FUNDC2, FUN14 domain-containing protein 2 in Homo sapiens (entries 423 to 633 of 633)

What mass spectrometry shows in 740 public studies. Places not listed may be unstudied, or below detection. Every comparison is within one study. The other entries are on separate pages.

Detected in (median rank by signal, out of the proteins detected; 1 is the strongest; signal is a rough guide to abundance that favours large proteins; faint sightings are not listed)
cholangiocytes  rank 4800 of 7500 (1 study)
SK-MEL-28 cells  rank 5800 of 11000 (1 study)
KYSE-270 cells  rank 5100 of 8300 (1 study)
iPSC-derived neuronal cells  rank 4900 of 7600 (1 study)
OV81.2 cells  rank 4800 of 7200 (1 study)
HFFF-TERT fibroblasts  rank 4700 of 6900 (2 studies, 3900 to 5500)
HFFF-TERT fibroblasts (Homo sapiens with Vaccinia virus)  rank 4800 of 6900 (2 studies, 4000 to 5500)
QBI-293 cells  rank 4800 of 7000 (1 study)
THP-1 macrophages (Homo sapiens with Vaccinia virus)  rank 5000 of 7200 (1 study)
iPSC-derived astrocytes (Homo sapiens with JC polyomavirus)  rank 5200 of 7600 (1 study)
OCI-Ly1 cells  rank 5300 of 7900 (1 study)
NCI-H929 cells  rank 5500 of 8500 (1 study)
LS180 cells  rank 6900 of 11000 (1 study)

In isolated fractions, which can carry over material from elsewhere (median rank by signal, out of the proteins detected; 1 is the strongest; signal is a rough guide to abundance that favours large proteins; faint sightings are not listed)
P493-6 cells, membranes  rank 190 of 2700 (1 study)
retina, RIPA buffer extract  rank 450 of 4600 (1 study)
HEK293F cells, microsomes  rank 450 of 3500 (1 study)
skeletal muscle, mitochondria-enriched fraction  rank 270 of 1100 (1 study)
Kelly cells, plasma membrane  rank 550 of 3400 (1 study)
retina, lysis buffer extract  rank 650 of 4400 (1 study)
induced pluripotent stem cells, mitochondria-enriched membranes  rank 560 of 3300 (1 study)
HEK293T cells, mitochondria  rank 630 of 2800 (2 studies, 620 to 640)
hippocampus, RIPA buffer extract  rank 780 of 4200 (1 study)
K562 cells, mitochondria insoluble fraction  rank 640 of 2700 (1 study)
HEK293 cells, mitochondria  rank 1000 of 7000 (2 studies, 730 to 1400)
HAP1 cells, mitochondria  rank 660 of 2700 (1 study)
neuroblastoma xenograft, plasma membrane  rank 830 of 4300 (1 study)
K562 cells, mitochondria  rank 790 of 3100 (1 study)
glioblastoma cells, mitochondria-associated membranes  rank 1200 of 7500 (1 study)
SK-N-AS cells, plasma membrane  rank 940 of 4400 (1 study)
U2OS cells, mitochondria-enriched membranes  rank 920 of 3900 (1 study)
SHEP21N cells, membranes  rank 850 of 3200 (1 study)
umbilical vein endothelial cells, mitochondria  rank 870 of 2900 (1 study)
IMR-90 cells, soluble fraction  rank 1700 of 7100 (1 study)

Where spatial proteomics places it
mitochondrion  NCI-H1568 cells, NCI-H1975 cells, NCI-H727 cells, Flp-In 293 cells, MRC-5 cells, fibroblasts, U2OS cells, liver, HEK293 cells, SGBS adipocytes, THP-1 cells, iNeurons, A549 cells

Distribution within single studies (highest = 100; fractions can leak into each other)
prostate cancer cell lines 100, autonomic ganglia cancer cell lines 90, central nervous system cancer cell lines 87, bone cancer cell lines 71, down to esophagus cancer cell lines 41
BT-549 cells 100, MCF7 cells 95, HCC1187 cells 84, HCC70 cells 77, down to HCC1937 cells 43
MDA-MB-453 cells 100, HCC2157 cells 61, BT-549 cells 50, MDA-MB-231 cells 46, down to HCC1937 cells 26
Kupffer cells 100, hepatocytes 98, hepatic stellate cells 21, liver sinusoidal endothelial cells 13
SD-1 cells 100, MM6 cells 75, MM1 cells 73, Mono-Mac-6 cells 68, down to SET-2 cells 15
Kasumi-10 cells 100, MOLT-14 cells 82, KARPAS-45 cells 77, COG-LL-394h cells 71, down to MOLT-16 cells 38
TT cells 100, COR-L24 cells 25, KYSE-270 cells 13, SU.86.86 cells 6
HEK293T cells 100, SK-N-AS cells 87, Jurkat cells 67, CAL-33 cells 33
adipocytes 100, white adipose tissue 93, stromal vascular fraction 48
SNU-387 cells 100, HuH-1 cells 55, SNU-182 cells 49, PH5CH hepatocytes 40, down to HLF cells 15
NCI-H1975 cells 100, MCF7 cells 89, SK-MEL-2 cells 74, K562 cells 62, down to NCI-H2030 cells 19
SNU-387 cells 100, HuH-1 cells 55, PH5CH-LTm cells 52, PH5CM-LTb1 cells 51, down to HLF cells 15
CaOV3 cells 100, NIH:OVCAR-3 cells 95, OVSAHO cells 73, KURAMOCHI cells 53, down to A2780 cells 14
BT-549 cells 100, MDA-MB-231 cells 4, MCF10A cells 4
fractions of HEK293T cells: REEP5-positive ER membrane vesicles 100, microsomes 44, whole 39
fractions of MDA-MB-231 cells: motile vesicles 100, blebbisomes 63, large extracellular vesicles 43, small extracellular vesicles 6

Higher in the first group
riboflavin-deficient vs 1 µM riboflavin medium, 144 h — human A375 melanoma cells — 1.8-fold (n=5)
PRDX6 knockdown vs control siRNA — human A549 lung carcinoma cells — 7.6-fold (n=3)
osteogenic induction for 14 days vs growth medium (day 0), mock control cells — human ASC/TERT1 adipose-derived mesenchymal stem cells carrying an empty vector — 2.6-fold (n=3)
adipogenic differentiation (14 days) vs undifferentiated — human bone marrow-derived mesenchymal stromal cells expanded in culture — 2.7-fold (n=5)
BT-549 triple-negative breast cancer cells vs non-tumorigenic MCF-10A cells — human BT-549 breast cancer cells vs human MCF-10A breast epithelial cells — 19-fold (n=9)
directed maturation protocol vs serum-free protocol — human pluripotent stem cell-derived cardiac organoids — 1.6-fold (n=4)
tazemetostat vs DMSO, wild-type HIV-1 infection — human CD4+ T cells infected in vitro with wild-type HIV-1 — 1.7-fold (n=6)
everolimus vs DMSO — CT5-3hTERT cancer-associated fibroblast spheroids — 1.7-fold (n=3)
covalent PIN1 inhibitor CL71 vs DMSO — cultured human cells — 1.3-fold (n=2)
STM METTL3 inhibitor vs DMSO — cultured human cells — 1.3-fold (n=4)
30 days of differentiation vs undifferentiated stem cells — human neocortex-derived neuroepithelial stem cell cultures — 1.7-fold (n=3)
60 days of differentiation vs undifferentiated stem cells — human neocortex-derived neuroepithelial stem cell cultures — 1.9-fold (n=3)
90 days of differentiation vs undifferentiated stem cells — human neocortex-derived neuroepithelial stem cell cultures — 3-fold (n=3)
120 days of differentiation vs undifferentiated stem cells — human neocortex-derived neuroepithelial stem cell cultures — 3-fold (n=2)
rosiglitazone vs solvent control — adipocytes differentiated in culture from stromal vascular fraction cells of human subcutaneous adipose tissue — 3.1-fold (n=7)
GTPBP8 knockout vs wild type — mitochondria isolated from human HEK293 cells — 2.5-fold (n=3)
chronic heat stress 39 °C for 1 day vs 37 °C, wild type — human HEK293T cells — 1.8-fold (n=3)
chronic heat stress 39 °C for 1 day vs 37 °C, Hsp90α knockout — human HEK293T cells — 1.6-fold (n=3)
MG132 vs DMSO in cysteine-free medium — human HEK293T cells — 1.9-fold (n=4)
MARCHF6 knockout vs non-targeting control — human HEK293T cells — 1.5-fold (n=3)
day 7 vs day 0 of differentiation — human imBMEP-A immortalized bone marrow erythroid progenitor cells — 3-fold (n=8)
Inflachromene (5 days) vs untreated — proliferative early-passage human IMR90 lung fibroblasts — 1.6-fold (n=3)
induced hepatocytes vs iPSCs, both control — induced hepatocytes differentiated from human iPSCs in culture vs human induced pluripotent stem cells — 1.6-fold (n=5)
Ngn2-induced neurons (18 days) vs hiPSCs — human hiPSC-derived Ngn2-induced neurons vs human hiPSCs — 2.5-fold (n=2)
day 4 vs day 0 of neuronal differentiation — H9 human embryonic stem cells differentiating into induced neurons by NGN2 induction — 1.4-fold (n=2)
day 6 vs day 0 of neuronal differentiation — H9 human embryonic stem cells differentiating into induced neurons by NGN2 induction — 1.7-fold (n=2)
day 8 vs day 0 of neuronal differentiation — H9 human embryonic stem cells differentiating into induced neurons by NGN2 induction — 1.6-fold (n=2)
day 12 vs day 0 of neuronal differentiation — H9 human embryonic stem cells differentiating into induced neurons by NGN2 induction — 1.6-fold (n=2)
day 7 of neuronal differentiation vs undifferentiated iPSCs — human KOLF2.1J iPSCs differentiated into neurons in culture — 2-fold (n=5)
day 14 of neuronal differentiation vs undifferentiated iPSCs — human KOLF2.1J iPSCs differentiated into neurons in culture — 2-fold (n=5)
day 28 of neuronal differentiation vs undifferentiated iPSCs — human KOLF2.1J iPSCs differentiated into neurons in culture — 1.6-fold (n=5)
H1N1 (MOI 5, 5 days) vs mock infection — human iPSC-derived (KOLF2.1J) neurons differentiated for 21 days — 1.6-fold (n=3)
day 17 of differentiation vs day 0 iPSCs — human Ff-I01 iPSCs differentiated into hepatocyte-like cells in 2D culture — 2.9-fold (n=2)
day 21 of differentiation vs day 0 iPSCs — human Ff-I01 iPSCs differentiated into hepatocyte-like cells in 2D culture — 2.1-fold (n=3)
apical-out suspension culture vs Matrigel culture, both in differentiation medium for 6 days — human jejunal enteroids derived from adult stem cells — 4.7-fold (n=4)
PMA vs untreated, in SNORD91A-inactivated cells — human K562 cells with SNORD91A gene inactivated — 1.9-fold (n=4)
heat shock (0 h recovery) vs mock shock — NP-40-soluble proteins of human K562 cells — 1.3-fold (n=3)
heat shock (1 h recovery) vs mock shock — NP-40-soluble proteins of human K562 cells — 1.3-fold (n=3)
ATP6V1E1 knockdown vs non-targeting control — lysosomes isolated by Lyso-IP from human K562 CRISPRi cells (total lysosomal extract) — 1.5-fold (n=3)
differentiation day 1 (24 h) vs proliferating myoblasts (day -1) — immortalized human KM155C25 skeletal muscle satellite cells — 1.4-fold (n=3)
differentiation day 2 (48 h) vs proliferating myoblasts (day -1) — immortalized human KM155C25 skeletal muscle satellite cells — 1.6-fold (n=3)
differentiation day 3 (72 h) vs proliferating myoblasts (day -1) — immortalized human KM155C25 skeletal muscle satellite cells — 2-fold (n=3)
differentiation day 4 (96 h) vs proliferating myoblasts (day -1) — immortalized human KM155C25 skeletal muscle satellite cells — 2.2-fold (n=3)
hepatocellular carcinoma tumor vs matched adjacent non-tumor tissue — liver tissue of hepatocellular carcinoma patients — 1.7-fold (n=8)
MALAT1 knockdown vs negative control — human LM3 hepatocellular carcinoma cells — 1.7-fold (n=3)
long-term estrogen-deprived (LTED) vs parental, both serum-starved and unstimulated — human MCF7 breast cancer cells — 3.5-fold (n=3)
tamoxifen-resistant (TAMR) vs parental, both serum-starved and unstimulated — human MCF7 breast cancer cells — 3.5-fold (n=3)
long-term estrogen-deprived (LTED) cells in their own estrogen-free medium vs parental cells in normal medium — human MCF7 breast cancer cells — 3.4-fold (n=3)
tamoxifen-resistant (TAMR) cells with 4-hydroxytamoxifen vs parental cells in normal medium — human MCF7 breast cancer cells — 2.9-fold (n=3)
long-term estrogen deprivation vs parental regular medium — human MCF7 breast cancer cells — 3.2-fold (n=3)
radioresistant vs parental (radiosensitive) — human MDA-MB-231 triple-negative breast cancer cells — 3-fold (n=3)
day 10 vs day 1 of differentiation, with IGF1 — primary human myotubes differentiated in culture from skeletal muscle myoblasts in serum-free medium — 1.8-fold (n=4)
RMC-7977 (168 h) vs DMSO — human PANC-1 pancreatic cancer cells — 1.6-fold (n=3)
5 uM brequinar (24 h) vs DMSO — human PaTu-8988T pancreatic cancer cells — 1.6-fold (n=3)
retinoic acid in 10% FBS for 6 days vs undifferentiated — human SH-SY5Y neuroblastoma cells — 2.8-fold (n=3)
differentiation for 10 days vs undifferentiated, wild type — human SH-SY5Y neuroblastoma cells — 1.8-fold (n=3)
4 days vs 0 min of differentiation — human pluripotent stem cells differentiating into cerebral organoids — 1.6-fold (n=4)
8 days vs 0 min of differentiation — human pluripotent stem cells differentiating into cerebral organoids — 1.7-fold (n=4)
MZ1-resistant vs parental — human SUM159 breast cancer cells — 4.9-fold (n=4)
MVA infection (12 h) vs mock-infected (12 h) — PMA-differentiated human THP-1 macrophages — 1.3-fold (n=2)
PMA-differentiated M0 macrophages vs undifferentiated THP-1 monocytes — PMA-differentiated human THP-1 macrophages vs human THP-1 cells — 1.8-fold (n=3)
BAP1 overexpression vs control — trophoblast organoids derived from human trophoblast stem cells — quantified only in Organoid BAP1-OE (n=3)
etoposide-resistant WERI-ETOR vs parental WERI-RB1 — human WERI-RB1 retinoblastoma cells — 1.6-fold (n=5)

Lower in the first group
22Rv1 prostate cancer cells vs benign RWPE-1 cells, both in MEM — human 22Rv1 prostate cancer cells vs human RWPE-1 benign prostate epithelial cells — 2.4-fold (n=3)
EBV infection (4 days) vs uninfected — primary B cells isolated from human peripheral blood and cultured — 1.6-fold (n=3)
EBV infection (7 days) vs uninfected — primary B cells isolated from human peripheral blood and cultured — 2.1-fold (n=3)
EBV infection (14 days) vs uninfected — primary B cells isolated from human peripheral blood and cultured — 1.7-fold (n=3)
EBV infection (28 days) vs uninfected — primary B cells isolated from human peripheral blood and cultured — 1.5-fold (n=3)
triple-negative breast tumor vs matched adjacent non-tumor tissue — surgically resected breast tissue from patients with triple-negative breast cancer — 2.6-fold (n=9)
DZNep vs vehicle, mock-infected — primary normal human bronchial epithelial cells (NHBE) grown in culture — quantified only in mock vehicle (n=6)
development group (neonates and infants) vs children and adults — brain microvessels isolated from post-mortem human cortex — 1.9-fold (n=10)
48 h after BCR stimulation vs before stimulation — primary chronic lymphocytic leukemia B cells from peripheral blood of patients, cultured ex vivo — 1.5-fold (n=6)
C7 (10 µM, 1 h) vs DMSO, both stimulated with bFGF — human D425 medulloblastoma cells — 1.6-fold (n=3)
100 µM vemurafenib vs DMSO control (1 h) — cultured human dermal microvascular endothelial cells from foreskin — 2-fold (n=3)
neoplastic parenchyma vs histologically healthy acinar parenchyma — microdissected parenchymal regions of pancreas from pancreatic ductal adenocarcinoma patients — 2.4-fold (n=9)
Barth syndrome vs non-failing donors — left ventricular heart tissue of humans — 1.7-fold (n=13)
sodium butyrate plus IL-5 (5 days) vs undifferentiated — human HL-60 clone 15 cells — 1.5-fold (n=4)
25 µM mitragynine (24 h) vs DMSO vehicle — human HT-29 colorectal adenocarcinoma cells — 3.2-fold (n=5)
50 µM mitragynine (24 h) vs DMSO vehicle — human HT-29 colorectal adenocarcinoma cells — 4.3-fold (n=5)
iPSC 201B7 vs parental dermal fibroblasts — human induced pluripotent stem cells 201B7 vs human dermal fibroblasts HDF1388 in culture — 1.7-fold (n=3)
day 5 vs day 3 of doxycycline-induced NGN3 differentiation — human NGN3-inducible iPSC-derived neurons (NGN3m line) differentiated in culture — 2.3-fold (n=3)
day 4 of differentiation vs day 0 iPSCs — human Ff-I01 iPSCs differentiated into hepatocyte-like cells in 2D culture — 1.8-fold (n=2)
day 7 of differentiation vs day 0 iPSCs — human Ff-I01 iPSCs differentiated into hepatocyte-like cells in 2D culture — 1.4-fold (n=3)
chronic BRAF-inhibitor resistant vs parental, both DMSO-treated — human K029A melanoma cells — 1.6-fold (n=3)
CDS2 knockout vs control sgRNA — human K562 leukemia cells — 1.8-fold (n=4)
MYLIP knockdown vs non-targeting control — lysosomes isolated by Lyso-IP from human K562 CRISPRi cells (total lysosomal extract) — 1.4-fold (n=3)
imatinib-resistant ImR vs parental K562, both drug-free — human K562 chronic myeloid leukemia cells and their imatinib-resistant derivative ImR — 1.3-fold (n=4)
doxycycline-induced CDS2 knockout vs DMSO vehicle — human MP41 uveal melanoma cells expressing Cas9 with a doxycycline-inducible CDS2 sgRNA — 1.5-fold (n=3)
pancreatoblastoma vs normal — formalin-fixed paraffin-embedded pancreas tissue from people — 2.2-fold (n=9)
pancreatic ductal adenocarcinoma vs normal — formalin-fixed paraffin-embedded pancreas tissue from people — 2.9-fold (n=9)
day 59 duct-like organoids vs day 13 pancreatic progenitors — pancreatic cells differentiated in vitro from human embryonic stem cell line HUES8 — 1.4-fold (n=3)
β-boswellic acid (50 µM, 48 h) vs untreated — human PC-3 prostate cancer cells — 2.1-fold (n=3)
48 h after enzymatic dissociation vs undissociated monolayer — human induced pluripotent stem cell-derived retinal pigment epithelium monolayers — 1.3-fold (n=3)
CDS2 knockout vs control sgRNA — human SK-MEL-2 melanoma cells — 1.6-fold (n=4)
Semliki Forest virus infection vs mock — human THP-1 cells — 1.7-fold (n=4)

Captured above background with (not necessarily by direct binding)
STG-p62 pull-down vs p62 knockout pull-down — GFP-Trap pull-downs from the membranous fraction of human Hap1 cells — 2.3-fold (n=3)
GTPBP8-BirA* vs mitochondrial targeting sequence-BirA* control — streptavidin pull-downs of biotinylated proteins from mitochondria of human HEK293 Flp-In T-REx cells expressing BirA* fusions — 5.3-fold (n=3)
GTPBP8 S124A-BirA* vs mitochondrial targeting sequence-BirA* control — streptavidin pull-downs of biotinylated proteins from mitochondria of human HEK293 Flp-In T-REx cells expressing BirA* fusions — 5.7-fold (n=3)
active ARL5B (Q70L) bait vs BioID2 alone — NeutrAvidin pull-downs of biotinylated proteins from human HEK293T cells expressing mitochondria-targeted BioID2 fusions — 2.2-fold (n=3)
FLAG-GABARAPL1 pull-down vs control — anti-FLAG pull-downs from human HEK293T cells — quantified only in GABARAPL1 WT (n=2)
TOMM22-FLAG pull-down vs empty vector pull-down — anti-FLAG pull-downs from mitochondria of human HEK293T cells — 4-fold (n=4)
TOMM22-FLAG pull-down vs empty vector pull-down, both after tBu-PhoX crosslinking — anti-FLAG pull-downs from mitochondria of human HEK293T cells — 23-fold (n=5)
APEX2-ULK1-K46I vs APEX2 alone, both tethered to mitochondria — APEX2 proximity-labelling streptavidin pull-downs from human U2OS Flp-In T-REx cells expressing mitochondria-anchored FRB-FIS1 — 2.8-fold (n=3)

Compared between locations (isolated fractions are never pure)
primary adipocytes vs stromal vascular fraction — Homo sapiens — 2-fold higher (n=7)
density fraction 4 (endo-lysosomal-enriched EVs) vs fraction 1 (plasma membrane-enriched EVs) — extracellular vesicles isolated by density gradient from postmortem brain tissue of individuals with Alzheimer's disease — 3.7-fold higher (n=8)
density fraction 7 (mitochondria-enriched EVs) vs fraction 4 (endo-lysosomal-enriched EVs) — extracellular vesicles isolated by density gradient from postmortem brain tissue of individuals with Alzheimer's disease — 2.2-fold higher (n=8)
density fraction 8 vs fraction 1 — extracellular vesicles isolated by density gradient from postmortem brain tissue of individuals with Alzheimer's disease — 7.1-fold higher (n=5)
membrane/organelle fraction vs cytosol, resting cells — Homo sapiens CD4+ T cells — 2.7-fold higher (n=3)
isolated cerebral vessels vs bulk cortical tissue — cortical brain tissue of healthy adult humans — 3.3-fold higher (n=4)
foreskin fibroblasts vs HS980 embryonic stem cells — Homo sapiens — 1.3-fold lower (n=3)
nuclear fraction vs cytoplasmic fraction — Homo sapiens HEK293F cells — quantified only in cytoplasm input (n=4)
microsomes vs cell lysate — human HEK293T cells expressing cleavable epitope-tagged SEC61b — 1.4-fold higher (n=3)
HT-29 cells vs iPSCs — Homo sapiens — 1.5-fold higher (n=3)
100,000 g pellet vs 10,000 g pellet — extracellular vesicles from conditioned medium of human Jurkat cells — 2.2-fold lower (n=3)
KURAMOCHI vs NIHOVCAR3 cells — Homo sapiens — 1.8-fold lower (n=6)
KURAMOCHI vs CAOV3 cells — Homo sapiens — 1.9-fold lower (n=6)
liver sinusoidal endothelial cells vs hepatocytes — Homo sapiens — 5.9-fold lower (n=3)
MoVes vs small EVs — extracellular vesicles from human MDA-MB-231 breast cancer cells — 14-fold higher (n=3)
ductal organoids vs exocrine tissue — Homo sapiens — 6-fold lower (n=2)
RKO cells vs iPSCs — Homo sapiens — 1.7-fold higher (n=3)
type 2 vs type 1 fibres, before training — Homo sapiens — 2.2-fold lower (n=4)
whole adipose tissue vs stromal vascular fraction — Homo sapiens — 2-fold higher (n=7)

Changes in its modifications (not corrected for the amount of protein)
K150 ubiquitylation (GlyGly on lysine) (Q9BWH2): atrial fibrillation vs sinus rhythm — left atrial appendage tissue of patients undergoing cardiac valve surgery — 3.5-fold higher (n=3)
K161 ubiquitination (GlyGly on lysine) (Q9BWH2): serpinc1 overexpression vs control lentivirus — human HepG2 cells stably transduced with lentivirus — 1.9-fold higher (n=3)
S10 phosphorylation (Q9BWH2): HBSS starvation (1 h) vs fed DMEM — human A549 cells — 2.2-fold lower (n=6)
S151 phosphorylation (Q9BWH2): SARS-CoV-2 infection (24 h) vs mock — human A549-ACE2 cells — 3.7-fold higher (n=3)
S151 phosphorylation (Q9BWH2): RICTOR shRNA vs scrambled shRNA, both not irradiated — human ACHN kidney cancer cells with RICTOR shRNA vs human ACHN kidney cancer cells with scrambled shRNA — 1.5-fold lower (n=4)
S151 phosphorylation (Q9BWH2): 30 min anti-IgM stimulation vs unstimulated, both with DMSO solvent — human BL-2 Burkitt lymphoma cells — 2.2-fold higher (n=2)
S151 phosphorylation (Q9BWH2): 10% serum (10 min) vs untreated — human BT-474 cells — 4.2-fold higher (n=4)
S151 phosphorylation (Q9BWH2): 10% serum (10 min) vs untreated — human cardiac myocytes (HCM) in culture — 4.8-fold higher (n=4)
S151 phosphorylation (Q9BWH2): VEGFA (5 min) vs untreated — human coronary artery endothelial cells in culture — 3-fold higher (n=4)
S151 phosphorylation (Q9BWH2): VEGFA (15 min) vs untreated — human coronary artery endothelial cells in culture — 21-fold higher (n=4)
S151 phosphorylation (Q9BWH2): VEGFA (25 ng/ml, 15 min) vs untreated — human coronary artery endothelial cells in culture — 14-fold higher (n=4)
S151 phosphorylation (Q9BWH2): Prostetin (250 nM, 1 h) vs DMSO, both stimulated with bFGF — human D425 medulloblastoma cells — 1.4-fold lower (n=3)
S151 phosphorylation (Q9BWH2): 10% serum (10 min) vs untreated — human DLD-1 cells — 2-fold higher (n=4)
S151 phosphorylation (Q9BWH2): 10% serum (10 min) vs untreated — human HaCaT cells — 2.7-fold higher (n=4)
S151 phosphorylation (Q9BWH2): Salmonella infection for 2 h vs 30 min — human HCT116 cells — 1.6-fold lower (n=3)
S151 phosphorylation (Q9BWH2): advanced heart failure vs non-failing control — left ventricle myocardium of adult humans — 2-fold lower (n=8)
S151 phosphorylation (Q9BWH2): activation for 15 min vs unstimulated — human Jurkat T cells — 5.2-fold higher (n=3)
S151 phosphorylation (Q9BWH2): activation for 6 h vs unstimulated — human Jurkat T cells — 4-fold higher (n=3)
S151 phosphorylation (Q9BWH2): activation for 18 h vs unstimulated — human Jurkat T cells — 3.9-fold higher (n=3)
S151 phosphorylation (Q9BWH2): overnight delay vs direct processing, both snap-frozen — mononuclear cells from acute myeloid leukemia patient blood, snap-frozen — 3.1-fold higher (n=2)
S151 phosphorylation (Q9BWH2): 10% serum (10 min) vs untreated — human ML-1 cells — 3.1-fold higher (n=4)
S151 phosphorylation (Q9BWH2): 18 nM carfilzomib (24 h) vs DMSO — human MM.1S multiple myeloma cells — 3.5-fold lower (n=3)
S151 phosphorylation (Q9BWH2): z-VAD-FMK added to carfilzomib vs carfilzomib alone — human MM.1S multiple myeloma cells — 1.8-fold lower (n=3)
S151 phosphorylation (Q9BWH2): lapatinib (24 h) vs DMSO — human OE19 oesophageal adenocarcinoma cells — 1.6-fold higher (n=3)
S151 phosphorylation (Q9BWH2): vvDD-IL2 vaccinia virus infection vs mock — human PANC-1 pancreatic carcinoma cells — 2.4-fold higher (n=4)
S151 phosphorylation (Q9BWH2): USP7 inhibitor (2 h) vs untreated — human retinal pigment epithelial cells — 1.6-fold lower (n=3)
S151 phosphorylation (Q9BWH2): USP7 inhibitor (4 h) vs untreated — human retinal pigment epithelial cells — 1.6-fold lower (n=2)
S151 phosphorylation (Q9BWH2): okadaic acid vs untreated — human retinal pigment epithelial cells — 1.5-fold lower (n=3)
S151 phosphorylation (Q9BWH2): DYRK1B-SFB overexpression (doxycycline, 36 h) vs DYRK1B control line — human RPE1 epithelial cells — 1.3-fold lower (n=2)
S151 phosphorylation (Q9BWH2): 2 µM rosiglitazone vs solvent control — differentiated human SGBS adipocytes at day 12 — 3.1-fold higher (n=4)
S151 phosphorylation (Q9BWH2): differentiated adipocytes (solvent) vs preadipocytes — differentiated human SGBS adipocytes at day 12 vs human SGBS preadipocytes — 7.2-fold higher (n=4)
S151 phosphorylation (Q9BWH2): SCF (8 min) vs untreated — human skin-derived mast cells cultured from skin — 2-fold higher (n=3)
S151 phosphorylation (Q9BWH2): SCF (30 min) vs untreated — human skin-derived mast cells cultured from skin — 2.5-fold higher (n=3)
S151 phosphorylation (Q9BWH2): SCF (8 min) vs untreated — human skin-derived mast cells cultured from foreskin tissue — 2-fold higher (n=3)
S151 phosphorylation (Q9BWH2): SCF (30 min) vs untreated — human skin-derived mast cells cultured from foreskin tissue — 2.5-fold higher (n=3)
S151 phosphorylation (Q9BWH2): 4 days vs 0 min of differentiation — human pluripotent stem cells differentiating into cerebral organoids — 1.5-fold higher (n=4)
S151 phosphorylation (Q9BWH2): ionizing irradiation vs untreated, urea lysis — human U2OS osteosarcoma cells — 2.6-fold higher (n=3)
S151 phosphorylation (Q9BWH2): ionizing irradiation vs untreated, RNA-Bee lysis — human U2OS osteosarcoma cells — 1.9-fold higher (n=3)
S31 phosphorylation (Q9BWH2): DYRK1B-SFB overexpression (doxycycline, 36 h) vs DYRK1B control line — human RPE1 epithelial cells — 3.6-fold higher (n=2)